# Peptidyl-prolyl cis-trans isomerase (ppil3) in Danio rerio

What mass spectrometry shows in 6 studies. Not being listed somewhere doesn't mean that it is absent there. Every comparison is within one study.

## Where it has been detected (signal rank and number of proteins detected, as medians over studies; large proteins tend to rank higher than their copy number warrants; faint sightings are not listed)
• larval trunk  no. 1400 of 5700 (1 study)
• PAC2 cells  no. 1800 of 6400 (1 study)
• embryo  no. 2800 of 7700 (1 study)
• larva  no. 3000 of 6000 (1 study)
• atrium  no. 2900 of 5300 (1 study)
• sperm  no. 3000 of 4700 (1 study)
• ventricle  no. 3400 of 5000 (1 study)

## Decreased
• zebrafish PAC2 embryonic cell line cultured cells; day 28 (late stationary phase) vs day 4 (early exponential phase): 1.9-fold (n=3)
• zebrafish PAC2 embryonic cell line cultured cells; day 18 (early stationary phase) vs day 7 (mid-exponential phase): 1.6-fold (n=3)